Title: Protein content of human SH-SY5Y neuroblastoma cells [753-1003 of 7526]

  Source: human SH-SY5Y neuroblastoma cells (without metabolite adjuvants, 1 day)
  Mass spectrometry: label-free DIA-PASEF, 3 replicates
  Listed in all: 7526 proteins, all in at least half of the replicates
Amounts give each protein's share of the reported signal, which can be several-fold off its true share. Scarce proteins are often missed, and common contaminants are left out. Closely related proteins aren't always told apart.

THY1 (Thy-1 membrane glycoprotein): 220 ppm; PSMD14 (26S proteasome non-ATPase regulatory subunit 14): 220 ppm; RBM3 (RNA-binding protein 3): 220 ppm; XPO1 (Exportin-1): 220 ppm; NT5DC2 (5'-nucleotidase domain-containing protein 2): 220 ppm; EIF4E (Eukaryotic translation initiation factor 4E): 220 ppm; ABCF1 (ATP-binding cassette sub-family F member 1): 220 ppm; UQCRFS1P1 (Putative cytochrome b-c1 complex subunit Rieske-like protein 1): 220 ppm; CDC42 (Cell division control protein 42 homolog): 220 ppm; DDB1 (DNA damage-binding protein 1): 220 ppm; YWHAH (14-3-3 protein eta): 220 ppm; LSM7 (U6 snRNA-associated Sm-like protein LSm7): 220 ppm; SMARCA4 (SWI/SNF-related matrix-associated actin-dependent regulator of chromatin subfamily A member 4): 220 ppm; DCXR (L-xylulose reductase): 220 ppm; EIF3A (Eukaryotic translation initiation factor 3 subunit A): 220 ppm; FXR1 (RNA-binding protein FXR1): 220 ppm; PSMD1 (26S proteasome non-ATPase regulatory subunit 1): 220 ppm; GARS1 (Glycine--tRNA ligase): 220 ppm; PCBD1 (Pterin-4-alpha-carbinolamine dehydratase): 220 ppm; MACROD1 (ADP-ribose glycohydrolase MACROD1): 220 ppm; ATAD3A (ATPase family AAA domain-containing protein 3A): 220 ppm; SMU1 (WD40 repeat-containing protein SMU1): 220 ppm; SDHB (Succinate dehydrogenase [ubiquinone] iron-sulfur subunit, mitochondrial): 220 ppm; LSM8 (U6 snRNA-associated Sm-like protein LSm8): 220 ppm; CPSF6 (Cleavage and polyadenylation specificity factor subunit 6): 220 ppm; ACTR1A (Alpha-centractin): 220 ppm; UBE2L3 (Ubiquitin-conjugating enzyme E2 L3): 210 ppm; SMC1A (Structural maintenance of chromosomes protein 1A): 210 ppm; DPM1 (Dolichol-phosphate mannosyltransferase subunit 1): 210 ppm; NDUFB4 (NADH dehydrogenase [ubiquinone] 1 beta subcomplex subunit 4): 210 ppm.
PSMA3 (Proteasome subunit alpha type-3): 210 ppm; FLNC (Filamin-C): 210 ppm; TMEM14C (Transmembrane protein 14C): 210 ppm; AP2S1 (AP-2 complex subunit sigma): 210 ppm; HSPA4L (Heat shock 70 kDa protein 4L): 210 ppm; SNRPB2 (U2 small nuclear ribonucleoprotein B''): 210 ppm; COPB2 (Coatomer subunit beta'): 210 ppm; RAB35 (Ras-related protein Rab-35): 210 ppm; CELF1 (CUGBP Elav-like family member 1): 210 ppm; NSUN2 (RNA cytosine C(5)-methyltransferase NSUN2): 210 ppm; PLEC (Plectin): 210 ppm; ATAD3C (ATPase family AAA domain-containing protein 3C): 210 ppm; MAD2L1 (Mitotic spindle assembly checkpoint protein MAD2A): 210 ppm; RPA1 (Replication protein A 70 kDa DNA-binding subunit): 210 ppm; MYBBP1A (Myb-binding protein 1A): 210 ppm; CDK1 (Cyclin-dependent kinase 1): 210 ppm; TBCB (Tubulin-folding cofactor B): 210 ppm; EIF3I (Eukaryotic translation initiation factor 3 subunit I): 210 ppm; MT-ATP6 (ATP synthase F(0) complex subunit a): 210 ppm; ALDOC (Fructose-bisphosphate aldolase C): 210 ppm; DYNLRB1 (Dynein light chain roadblock-type 1): 210 ppm; RNPEP (Aminopeptidase B): 210 ppm; EIF3E (Eukaryotic translation initiation factor 3 subunit E): 210 ppm; PPT1 (Palmitoyl-protein thioesterase 1): 210 ppm; CORO1C (Coronin-1C): 210 ppm; USP5 (Ubiquitin carboxyl-terminal hydrolase 5): 210 ppm; LYPLA1 (Acyl-protein thioesterase 1): 210 ppm; ATP1A4 (Sodium/potassium-transporting ATPase subunit alpha-4): 210 ppm; CCDC71 (Coiled-coil domain-containing protein 71): 210 ppm; LAMP1 (Lysosome-associated membrane glycoprotein 1): 210 ppm.
SCP2 (Sterol carrier protein 2): 210 ppm; RBM8A (RNA-binding protein 8A): 210 ppm; SCARB2 (Lysosome membrane protein 2): 210 ppm; ELAVL2 (ELAV-like protein 2): 210 ppm; PDCD5 (Programmed cell death protein 5): 210 ppm; FERMT2 (Fermitin family homolog 2): 210 ppm; ZNF512 (Zinc finger protein 512): 210 ppm; NDUFS7 (NADH dehydrogenase [ubiquinone] iron-sulfur protein 7, mitochondrial): 210 ppm; VPS26A (Vacuolar protein sorting-associated protein 26A): 210 ppm; CENPV (Centromere protein V): 210 ppm; ADSS2 (Adenylosuccinate synthetase isozyme 2): 210 ppm; EIF4G1 (Eukaryotic translation initiation factor 4 gamma 1): 210 ppm; NFIA (Nuclear factor 1 A-type): 210 ppm; CPNE1 (Copine-1): 200 ppm; SRM (Spermidine synthase): 200 ppm; HNRNPLL (Heterogeneous nuclear ribonucleoprotein L-like): 200 ppm; MTDH (Protein LYRIC): 200 ppm; GLOD4 (Glyoxalase domain-containing protein 4): 200 ppm; PYCR1 (Pyrroline-5-carboxylate reductase 1, mitochondrial): 200 ppm; CHD4 (Chromodomain-helicase-DNA-binding protein 4): 200 ppm; MARS1 (Methionine--tRNA ligase, cytoplasmic): 200 ppm; CHCHD3 (MICOS complex subunit MIC19): 200 ppm; MRPL58 (Large ribosomal subunit protein mL62): 200 ppm; SF3A2 (Splicing factor 3A subunit 2): 200 ppm; UFL1 (E3 UFM1-protein ligase 1): 200 ppm; RAB14 (Ras-related protein Rab-14): 200 ppm; SF3A3 (Splicing factor 3A subunit 3): 200 ppm; NIPSNAP2 (Protein NipSnap homolog 2): 200 ppm; GPX1 (Glutathione peroxidase 1): 200 ppm; PSMC5 (26S proteasome regulatory subunit 8): 200 ppm.
GRSF1 (G-rich sequence factor 1): 200 ppm; MLEC (Malectin): 200 ppm; PHOX2B (Paired mesoderm homeobox protein 2B): 200 ppm; ALDH6A1 (Methylmalonate-semialdehyde/malonate-semialdehyde dehydrogenase [acylating], mitochondrial): 200 ppm; YKT6 (Synaptobrevin homolog YKT6): 200 ppm; TMA7 (Translation machinery-associated protein 7): 200 ppm; CASP6 (Caspase-6): 200 ppm; TECR (Very-long-chain enoyl-CoA reductase): 200 ppm; LARS1 (Leucine--tRNA ligase, cytoplasmic): 200 ppm; CNBP (CCHC-type zinc finger nucleic acid binding protein): 200 ppm; FKBP10 (Peptidyl-prolyl cis-trans isomerase FKBP10): 200 ppm; GGH (Gamma-glutamyl hydrolase): 200 ppm; HDAC1 (Histone deacetylase 1): 200 ppm; SERPINB6 (Serpin B6): 200 ppm; JPT1 (Jupiter microtubule associated homolog 1): 200 ppm; SPCS3 (Signal peptidase complex subunit 3): 200 ppm; PRDX4 (Peroxiredoxin-4): 200 ppm; DNM1 (Dynamin-1): 200 ppm; CBR1 (Carbonyl reductase [NADPH] 1): 200 ppm; ISYNA1 (Inositol-3-phosphate synthase 1): 200 ppm; VCL (Vinculin): 200 ppm; FKBP9 (Peptidyl-prolyl cis-trans isomerase FKBP9): 200 ppm; NDUFA8 (NADH dehydrogenase [ubiquinone] 1 alpha subcomplex subunit 8): 200 ppm; NDUFS2 (NADH dehydrogenase [ubiquinone] iron-sulfur protein 2, mitochondrial): 200 ppm; PSMD8 (26S proteasome non-ATPase regulatory subunit 8): 190 ppm; STT3A (Dolichyl-diphosphooligosaccharide--protein glycosyltransferase subunit STT3A): 190 ppm; ME2 (NAD-dependent malic enzyme, mitochondrial): 190 ppm; BZW2 (eIF5-mimic protein 1): 190 ppm; HSP90AB2P (Putative heat shock protein HSP 90-beta 2): 190 ppm; TMX1 (Thioredoxin-related transmembrane protein 1): 190 ppm.
ATP5MJ (ATP synthase F(0) complex subunit j, mitochondrial): 190 ppm; HK3 (Hexokinase-3): 190 ppm; PPIL1 (Peptidyl-prolyl cis-trans isomerase-like 1): 190 ppm; VPS29 (Vacuolar protein sorting-associated protein 29): 190 ppm; TOMM70 (Mitochondrial import receptor subunit TOM70): 190 ppm; LUC7L (Putative RNA-binding protein Luc7-like 1): 190 ppm; PABPN1 (Polyadenylate-binding protein 2): 190 ppm; ADAR (Double-stranded RNA-specific adenosine deaminase): 190 ppm; MSH6 (DNA mismatch repair protein Msh6): 190 ppm; ECI1 (Enoyl-CoA delta isomerase 1, mitochondrial): 190 ppm; EPRS1 (Bifunctional glutamate/proline--tRNA ligase): 190 ppm; SH3BGRL3 (SH3 domain-binding glutamic acid-rich-like protein 3): 190 ppm; KIF5A (Kinesin heavy chain isoform 5A): 190 ppm; COX6B1 (Cytochrome c oxidase subunit 6B1): 190 ppm; CRKL (Crk-like protein): 190 ppm; RAB18 (Ras-related protein Rab-18): 190 ppm; EIF3F (Eukaryotic translation initiation factor 3 subunit F): 190 ppm; IGF2BP3 (Insulin-like growth factor 2 mRNA-binding protein 3): 190 ppm; NSDHL (Sterol-4-alpha-carboxylate 3-dehydrogenase, decarboxylating): 190 ppm; IMPA1 (Inositol monophosphatase 1): 190 ppm; SSR1 (Translocon-associated protein subunit alpha): 190 ppm; OCIAD2 (OCIA domain-containing protein 2): 190 ppm; PPIF (Peptidyl-prolyl cis-trans isomerase F, mitochondrial): 190 ppm; PSMD13 (26S proteasome non-ATPase regulatory subunit 13): 190 ppm; MOGS (Mannosyl-oligosaccharide glucosidase): 190 ppm; HINT1 (Adenosine 5'-monophosphoramidase HINT1): 190 ppm; CRABP2 (Cellular retinoic acid-binding protein 2): 190 ppm; ARL3 (ADP-ribosylation factor-like protein 3): 190 ppm; PRMT5 (Protein arginine N-methyltransferase 5): 190 ppm; MAP4 (Microtubule-associated protein 4): 190 ppm.
SCRN1 (Secernin-1): 190 ppm; TFRC (Transferrin receptor protein 1): 190 ppm; SKP1 (S-phase kinase-associated protein 1): 180 ppm; RTRAF (RNA transcription, translation and transport factor protein): 180 ppm; SPTBN2 (Spectrin beta chain, non-erythrocytic 2): 180 ppm; HACD3 (Very-long-chain (3R)-3-hydroxyacyl-CoA dehydratase 3): 180 ppm; SEC22B (Vesicle-trafficking protein SEC22b): 180 ppm; RCN2 (Reticulocalbin-2): 180 ppm; NES (Nestin): 180 ppm; SF3A1 (Splicing factor 3A subunit 1): 180 ppm; ACIN1 (Apoptotic chromatin condensation inducer in the nucleus): 180 ppm; SAMM50 (Sorting and assembly machinery component 50 homolog): 180 ppm; PSMD2 (26S proteasome non-ATPase regulatory subunit 2): 180 ppm; MCTS1 (Malignant T-cell-amplified sequence 1): 180 ppm; MTA2 (Metastasis-associated protein MTA2): 180 ppm; EIF3L (Eukaryotic translation initiation factor 3 subunit L): 180 ppm; CCDC124 (Coiled-coil domain-containing protein 124): 180 ppm; WDR43 (WD repeat-containing protein 43): 180 ppm; PCNP (PEST proteolytic signal-containing nuclear protein): 180 ppm; LDAH (Lipid droplet-associated hydrolase): 180 ppm; DDX1 (ATP-dependent RNA helicase DDX1): 180 ppm; NDUFA4 (Cytochrome c oxidase subunit NDUFA4): 180 ppm; PHYHIPL (Phytanoyl-CoA hydroxylase-interacting protein-like): 180 ppm; UQCRC1 (Cytochrome b-c1 complex subunit 1, mitochondrial): 180 ppm; ATP1A1 (Sodium/potassium-transporting ATPase subunit alpha-1): 180 ppm; VARS1 (Valine--tRNA ligase): 180 ppm; LSM2 (U6 snRNA-associated Sm-like protein LSm2): 180 ppm; RAB6A (Ras-related protein Rab-6A): 180 ppm; PRPF6 (Pre-mRNA-processing factor 6): 180 ppm; PLOD3 (Multifunctional procollagen lysine hydroxylase and glycosyltransferase LH3): 180 ppm.
UGP2 (UTP--glucose-1-phosphate uridylyltransferase): 180 ppm; LMAN1 (Protein ERGIC-53): 180 ppm; USP14 (Ubiquitin carboxyl-terminal hydrolase 14): 180 ppm; FUBP3 (Far upstream element-binding protein 3): 180 ppm; U2SURP (U2 snRNP-associated SURP motif-containing protein): 180 ppm; GFM1 (Elongation factor G, mitochondrial): 180 ppm; LETM1 (Mitochondrial proton/calcium exchanger protein): 180 ppm; PTMA (Prothymosin alpha): 180 ppm; ACO2 (Aconitate hydratase, mitochondrial): 180 ppm; PSMC4 (26S proteasome regulatory subunit 6B): 180 ppm; PSAT1 (Phosphoserine aminotransferase): 180 ppm; OXCT1 (Succinyl-CoA:3-ketoacid coenzyme A transferase 1, mitochondrial): 180 ppm; GTPBP4 (GTP-binding protein 4): 180 ppm; TARS1 (Threonine--tRNA ligase 1, cytoplasmic): 180 ppm; TM9SF3 (Transmembrane 9 superfamily member 3): 180 ppm; RRS1 (Ribosome biogenesis regulatory protein homolog): 180 ppm; CHTOP (Chromatin target of PRMT1 protein): 180 ppm; PHF5A (PHD finger-like domain-containing protein 5A): 180 ppm; RPA2 (Replication protein A 32 kDa subunit): 170 ppm; CSNK2A1 (Casein kinase II subunit alpha): 170 ppm; NDUFA10 (NADH dehydrogenase [ubiquinone] 1 alpha subcomplex subunit 10, mitochondrial): 170 ppm; DLAT (Dihydrolipoyllysine-residue acetyltransferase component of pyruvate dehydrogenase complex, mitochondrial): 170 ppm; MYH11 (Myosin-11): 170 ppm; DARS2 (Aspartate--tRNA ligase, mitochondrial): 170 ppm; GNA11 (Guanine nucleotide-binding protein subunit alpha-11): 170 ppm; CDC5L (Cell division cycle 5-like protein): 170 ppm; QARS1 (Glutamine--tRNA ligase): 170 ppm; ACADVL (Very long-chain specific acyl-CoA dehydrogenase, mitochondrial): 170 ppm; PSMC6 (26S proteasome regulatory subunit 10B): 170 ppm; ACTL6A (Actin-like protein 6A): 170 ppm.
KIF5B (Kinesin-1 heavy chain): 170 ppm; RNPS1 (RNA-binding protein with serine-rich domain 1): 170 ppm; DNAJA2 (DnaJ homolog subfamily A member 2): 170 ppm; ATP5F1E (ATP synthase F(1) complex subunit epsilon, mitochondrial): 170 ppm; NFIB (Nuclear factor 1 B-type): 170 ppm; SON (Protein SON): 170 ppm; COX5B (Cytochrome c oxidase subunit 5B, mitochondrial): 170 ppm; XPO5 (Exportin-5): 170 ppm; TLN2 (Talin-2): 170 ppm; TPR (Nucleoprotein TPR): 170 ppm; PREP (Prolyl endopeptidase): 170 ppm; ELOB (Elongin-B): 170 ppm; BLMH (Bleomycin hydrolase): 170 ppm; SHMT1 (Serine hydroxymethyltransferase, cytosolic): 170 ppm; NDUFV2 (NADH dehydrogenase [ubiquinone] flavoprotein 2, mitochondrial): 170 ppm; MAPRE1 (Microtubule-associated protein RP/EB family member 1): 170 ppm; RNH1 (Ribonuclease inhibitor): 170 ppm; TMEM43 (Transmembrane protein 43): 170 ppm; DKC1 (H/ACA ribonucleoprotein complex subunit DKC1): 170 ppm; COX5A (Cytochrome c oxidase subunit 5A, mitochondrial): 170 ppm; PYGL (Glycogen phosphorylase, liver form): 170 ppm; DCX (Neuronal migration protein doublecortin): 170 ppm; NHP2 (H/ACA ribonucleoprotein complex subunit 2): 170 ppm; AP2B1 (AP-2 complex subunit beta): 170 ppm; MPDU1 (Mannose-P-dolichol utilization defect 1 protein): 170 ppm; LYPLA2 (Acyl-protein thioesterase 2): 170 ppm; SMARCC1 (SWI/SNF complex subunit SMARCC1): 170 ppm; ECHS1 (Enoyl-CoA hydratase, mitochondrial): 170 ppm; NAPA (Alpha-soluble NSF attachment protein): 170 ppm; SRRT (Serrate RNA effector molecule homolog): 170 ppm.
NOC2L (Nucleolar complex protein 2 homolog): 170 ppm; PRKACA (cAMP-dependent protein kinase catalytic subunit alpha): 170 ppm; SEC31A (Protein transport protein Sec31A): 170 ppm; NUTF2 (Nuclear transport factor 2): 170 ppm; OCIAD1 (OCIA domain-containing protein 1): 170 ppm; CNDP2 (Cytosolic non-specific dipeptidase): 170 ppm; GGCT (Gamma-glutamylcyclotransferase): 160 ppm; NCBP2 (Nuclear cap-binding protein subunit 2): 160 ppm; CBX5 (Chromobox protein homolog 5): 160 ppm; MTREX (Exosome RNA helicase MTR4): 160 ppm; ATAD3B (ATPase family AAA domain-containing protein 3B): 160 ppm.